Anionic metabolite changes after Idh3b knockdown in differentiated mouse 3T3-L1 adipocytes

3T3-L1 mouse preadipocytes were transfected with siRNA against Idh3b or a control siRNA and then induced to differentiate for 7 days with IBMX, dexamethasone and insulin. Idh3b encodes a subunit of the mitochondrial NAD-dependent isocitrate dehydrogenase that converts isocitrate to α-ketoglutarate, which the study links to activation of the histone demethylase JMJD1A and adipogenic gene expression.

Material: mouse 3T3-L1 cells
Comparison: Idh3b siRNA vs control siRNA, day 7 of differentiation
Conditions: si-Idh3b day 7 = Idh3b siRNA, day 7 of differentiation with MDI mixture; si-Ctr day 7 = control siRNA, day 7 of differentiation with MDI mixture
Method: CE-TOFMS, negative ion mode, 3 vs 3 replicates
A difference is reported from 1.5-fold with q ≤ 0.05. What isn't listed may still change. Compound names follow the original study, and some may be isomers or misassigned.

Of 95 compounds tested, 10 were higher and 43 lower in “si-Idh3b day 7” than in “si-Ctr day 7”.

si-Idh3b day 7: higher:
O-Phosphoserine: 5.2-fold, 3/3 agree, q=6e-07; GDP: 2.3-fold, 3/3 agree, q=5e-05; Octanoic acid: 1.9-fold, 3/3 agree, q=0.001; Lauric acid: 1.8-fold, 3/3 agree, q=0.0003; Adenosine 3',5'-diphosphate: 1.7-fold, 3/3 agree, q=0.003; Phosphoethanolamine: 1.7-fold, 3/3 agree, q=0.0003; Decanoic acid: 1.7-fold, 3/3 agree, q=0.02; Levulinic acid: 1.7-fold, 3/3 agree, q=0.0008; Nonanoic acid: 1.6-fold, 3/3 agree, q=0.0005; Glycolic acid: 1.6-fold, 3/3 agree, q=0.007.

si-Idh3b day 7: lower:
4-Methyl-2-oxopentanoic acid: 13-fold, 3/3 agree, q=6e-07; 2-Oxoisovaleric acid: 10-fold, 3/3 agree, q=6e-07; Lactic acid: 6.7-fold, 3/3 agree, q=6e-07; Pyruvic acid: 6.5-fold, 3/3 agree, q=9e-07; Glycerol 3-phosphate: 6-fold, 3/3 agree, q=3e-06; N-Acetyl-beta-alanine: 5.1-fold, 3/3 agree, q=1e-05; Malonyl-CoA: 4.5-fold, 3/3 agree, q=2e-06; Citramalic acid: 4.4-fold, 3/3 agree, q=3e-05; 6-Phosphogluconic acid: 4.2-fold, 3/3 agree, q=3e-05; 3-Hydroxybutyric acid: 3.9-fold, 3/3 agree, q=2e-05; Sedoheptulose 7-phosphate: 3.6-fold, 3/3 agree, q=5e-05; Threonic acid: 3.5-fold, 3/3 agree, q=4e-05; 2-Phosphoglyceric acid: 3.3-fold, 3/3 agree, q=2e-05; Phosphoenolpyruvic acid: 3.2-fold, 3/3 agree, q=8e-06; 5-Oxoproline: 3.2-fold, 3/3 agree, q=1e-05; N-Acetylmethionine: 3.1-fold, 3/3 agree, q=0.0003; NADH: 3.1-fold, 3/3 agree, q=2e-05; Glucose 6-phosphate: 3-fold, 3/3 agree, q=2e-05; Fumaric acid: 2.8-fold, 3/3 agree, q=3e-05; Acetyl-CoA: 2.7-fold, 3/3 agree, q=0.0004; 3-Phosphoglyceric acid: 2.6-fold, 3/3 agree, q=5e-05; PRPP: 2.6-fold, 2/2 agree, q=0.007; CoA: 2.6-fold, 3/3 agree, q=0.01; Carbamoylaspartic acid: 2.6-fold, 3/3 agree, q=2e-05; Malic acid: 2.5-fold, 3/3 agree, q=3e-05; IMP: 2.5-fold, 3/3 agree, q=0.0002.
Isobutyryl-CoA: 2.4-fold, 3/3 agree, q=0.0002; Ribulose 5-phosphate: 2.2-fold, 2/2 agree, q=0.007; N-Acetylglucosamine 1-phosphate: 2.1-fold, 3/3 agree, q=3e-05; Fructose 6-phosphate: 2.1-fold, 3/3 agree, q=0.0004; GDP-mannose: 2.1-fold, 3/3 agree, q=0.0002; Fructose 1,6-bisphosphate: 2-fold, 3/3 agree, q=0.0001; UDP-N-acetylglucosamine: 2-fold, 3/3 agree, q=5e-05; Uric acid: 2-fold, 2/2 agree, q=0.0002; NAD+: 1.9-fold, 3/3 agree, q=0.0001; N-Acetylleucine: 1.7-fold, 2/2 agree, q=0.007; Citric acid: 1.7-fold, 3/3 agree, q=0.0005; UDP-glucose: 1.7-fold, 3/3 agree, q=0.0005; UDP-glucuronic acid: 1.6-fold, 3/3 agree, q=0.0004; Gluconic acid: 1.6-fold, 3/3 agree, q=0.002; 2-Oxoglutaric acid: 1.5-fold, 3/3 agree, q=0.0006; Isocitric acid: 1.5-fold, 3/3 agree, q=0.003.

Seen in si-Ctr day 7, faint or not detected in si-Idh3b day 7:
Glucaric acid: 3/3 replicates.

Many metabolites that normally rise during adipocyte differentiation are lower after knockdown. These include branched-chain keto acids, lactate, pyruvate, glycerol 3-phosphate and pentose-phosphate intermediates. Much of this pattern therefore likely reflects weaker differentiation rather than only a direct block of the TCA step.